# Mus musculus Muc2 – Mucin-2

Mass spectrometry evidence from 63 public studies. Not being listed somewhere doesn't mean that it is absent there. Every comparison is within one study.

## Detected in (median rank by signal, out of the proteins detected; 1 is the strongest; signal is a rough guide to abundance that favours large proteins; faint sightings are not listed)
- colon epithelium (Mus musculus with Citrobacter rodentium)	no. 9 of 6300 (1 study)
- colon epithelial cells	no. 10 of 5800 (4 studies, 7 to 38)
- colonic mucus	no. 7 of 1500 (1 study)
- proximal colon	no. 22 of 5900 (1 study)
- feces (Mus musculus with microbial community)	no. 5 of 170 (1 study)
- distal colon	no. 40 of 6000 (1 study)
- feces (microbial community with Mus musculus)	no. 12 of 500 (4 studies, 1 to 86)
- feces	no. 16 of 560 (2 studies, 11 to 20)
- cecum	no. 51 of 4200 (1 study)
- cecal contents (microbial community with Mus musculus)	no. 41 of 1800 (1 study)
- colon	no. 58 of 3300 (12 studies, middle half 27 to 160)
- intestinal epithelial cells	no. 86 of 7300 (1 study)
- intestinal crypts	no. 88 of 3800 (2 studies, 82 to 94)
- Paneth cells	no. 110 of 4600 (1 study)
- Paneth cells (Mus musculus with Salmonella enterica)	no. 120 of 4600 (1 study)
- colon contents	no. 9 of 21 (1 study)
- colon secretory progenitor cells	no. 69 of 1100 (1 study)
- intestine	no. 170 of 6000 (4 studies, 120 to 260)
- small intestine	no. 230 of 5200 (3 studies, 220 to 820)
- jejunum	no. 240 of 4500 (4 studies, 200 to 690)
- colon (Mus musculus with Citrobacter rodentium)	no. 260 of 4700 (1 study)
- large intestine	no. 460 of 7300 (1 study)
- colon absorptive progenitor cells	no. 240 of 1600 (1 study)
- small intestine epithelium	no. 420 of 4200 (2 studies, 170 to 670)
- colon enterocytes	no. 270 of 1500 (1 study)
- ileum	no. 280 of 1600 (3 studies, 80 to 350)
- intestinal juice	no. 150 of 360 (1 study)
- ileum (Mus musculus with Schistosoma mansoni)	no. 260 of 1100 (1 study)
- urine	no. 200 of 380 (2 studies, 73 to 320)
- intestinal organoids	no. 740 of 4600 (3 studies, 96 to 1800)
- intestinal crypt (Paneth cell-enriched)	no. 410 of 1000 (1 study)
- colon crypt stem cells	no. 530 of 1600 (1 study)
- intestinal villus	no. 450 of 1000 (1 study)
- saliva	no. 1400 of 2700 (1 study)
- spinal cord	no. 1900 of 3300 (1 study)
- CD4+ T cells	no. 3900 of 7100 (1 study)

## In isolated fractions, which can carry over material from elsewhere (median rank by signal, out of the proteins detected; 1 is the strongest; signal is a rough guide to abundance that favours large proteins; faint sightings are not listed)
- feces, extracellular proteins (Mus musculus with microbial community)	no. 14 of 370 (1 study)
- small intestine, extracellular vesicles	no. 95 of 900 (1 study)
- intestinal organoids, mitochondria	no. 320 of 2700 (1 study)

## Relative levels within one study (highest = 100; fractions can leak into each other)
- large intestine 100, small intestine 40

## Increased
- brain of C57BL/6J mice | 4 weeks vs 1 week of age | 1.7x (n=9)
- EpCAM+ colonic epithelial cells sorted from distal colon of C57BL/6 mice | wild-type C. rodentium-attached cells (6 dpi) vs uninfected | 1.6x (n=3)
- EpCAM+ colonic epithelial cells sorted from distal colon of C57BL/6 mice | CRM12 C. rodentium-attached cells (6 dpi) vs uninfected | 1.5x (n=3)
- EpCAM+ colonic epithelial cells sorted from distal colon of C57BL/6 mice | C. rodentium-attached vs non-attached cells, wild-type infection at 6 dpi | 2.4x (n=3)
- EpCAM+ colonic epithelial cells sorted from distal colon of C57BL/6 mice | C. rodentium-attached vs non-attached cells, CRM12 infection at 6 dpi | 2.4x (n=3)
- paraffin-embedded ileum of female C57BL/6 mice | Schistosoma mansoni infection (7 weeks) vs uninfected | 5.4x (n=3)
- paraffin-embedded ileum of female C57BL/6 mice | 7 weeks vs 5 weeks after Schistosoma mansoni infection | 2.9x (n=3)
- mouse small intestinal organoids grown in culture | hymeglusin vs untreated control | 2.5x (n=3)
- mini-gut organoids grown from mouse Lgr5+ intestinal stem cells in Matrigel | differentiated enterocyte-like state (Wnt inhibition with IWP-2) vs crypt-like state (Wnt stimulation with CHIR99021) | 34x (n=3)
- mini-gut organoids grown in Matrigel from mouse Lgr5+ intestinal stem cells | differentiated (Wnt inhibition, IWP-2) vs crypt-like (Wnt stimulation, CHIR99021) | 34x (n=3)

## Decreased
- cecum of adult female C57BL/6J mice | germ-free vs conventional microbiota | 1.9x (n=7)
- decellularized extracellular matrix of colon from mice | DSS colitis day 10 vs healthy | 5.3x (n=5)
- faeces of mice | high-fat diet vs control diet | 1.8x (n=9)

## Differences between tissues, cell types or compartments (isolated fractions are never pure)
- Mus musculus | secretory progenitors and deep crypt secretory cells vs stem cells | 8.8x higher (n=3)
- Mus musculus | tuft cells vs secretory progenitors and deep crypt secretory cells | 25x lower (n=3)
- Mus musculus | distal vs proximal colon epithelium | 1.9x lower (n=4)
- laser-capture microdissected regions of mouse small intestine | crypt region (Paneth cell-enriched) vs smooth muscle | 3.1x higher (n=3)
- Mus musculus | Lgr5-high cells vs Lgr5-low cells | 1.7x lower (n=12)